**Protein LMBR1L (LMBR1L) in Homo sapiens**

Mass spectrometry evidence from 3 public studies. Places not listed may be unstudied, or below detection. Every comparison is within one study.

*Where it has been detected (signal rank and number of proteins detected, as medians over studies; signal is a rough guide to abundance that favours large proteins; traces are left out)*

* CD4+ T cells — rank 4400 of 7700 (1 study)
* HEK293 cells — rank 5900 of 8700 (1 study)

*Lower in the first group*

* differentiated polarized monolayers of human ARPE-19 cells | LPS (24 h) vs untreated | 1.3× (n=3)
* human HEK cells with inducible His-tagged SPG7 | doxycycline-induced SPG7 E409Q vs uninduced (DMSO) | 1.7× (n=5)